# Macaca mulatta PLIN3 (Perilipin) [A0A5F7ZAS1]

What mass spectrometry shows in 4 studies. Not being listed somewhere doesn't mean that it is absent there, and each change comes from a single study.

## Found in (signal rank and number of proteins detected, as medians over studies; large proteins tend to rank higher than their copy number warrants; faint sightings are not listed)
- adrenal gland  #340 of 7100 (1 study)
- skin of back  #830 of 5300 (1 study)
- dorsolateral prefrontal cortex  #640 of 1100 (1 study)
- spleen  #1600 of 6400 (1 study)
- uterus  #1400 of 4800 (1 study)
- primary visual cortex  #750 of 1200 (1 study)
- lung  #2100 of 6200 (1 study)

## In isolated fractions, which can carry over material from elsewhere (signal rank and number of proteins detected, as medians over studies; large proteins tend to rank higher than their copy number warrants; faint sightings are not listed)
- prefrontal cortex, heat-stable fraction  #350 of 1200 (1 study)

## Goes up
- gestation day 110 vs day 85 — albumin-depleted amniotic fluid from pregnant rhesus macaques — 2.3× (n=7)
- gestation day 135 vs day 85 — albumin-depleted amniotic fluid from pregnant rhesus macaques — 2.1× (n=7)